Nodal (Nodal) in Mus musculus [P43021]

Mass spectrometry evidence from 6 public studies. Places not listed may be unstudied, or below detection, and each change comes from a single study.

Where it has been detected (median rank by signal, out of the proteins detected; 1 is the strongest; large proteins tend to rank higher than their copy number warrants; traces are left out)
embryonic stem cells [rank 2900 of 4900 (3 studies, 1700 to 3800)]

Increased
6 h of epiblast-like cell induction vs untreated — mouse embryonic stem cells (E14TG2a) differentiated towards epiblast-like cells — 3.7-fold (n=4)
24 h of epiblast-like cell induction vs untreated — mouse embryonic stem cells (E14TG2a) differentiated towards epiblast-like cells — 3-fold (n=4)
48 h of epiblast-like cell induction vs untreated — mouse embryonic stem cells (E14TG2a) differentiated towards epiblast-like cells — 4-fold (n=4)
72 h of epiblast-like cell induction vs untreated — mouse embryonic stem cells (E14TG2a) differentiated towards epiblast-like cells — 6.6-fold (n=4)
Lsd1 knockout vs wild type — mouse CCE embryonic stem cells — 1.4-fold (n=4)
72 h vs 0 h — mouse embryonic stem cell-derived gastruloids — 3.8-fold (n=3)

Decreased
wild-type LSD1 rescue vs Lsd1 knockout — mouse CCE embryonic stem cells — 1.5-fold (n=4)
catalytic-mutant LSD1 (A540E/K662A) rescue vs Lsd1 knockout — mouse CCE embryonic stem cells — 1.4-fold (n=4)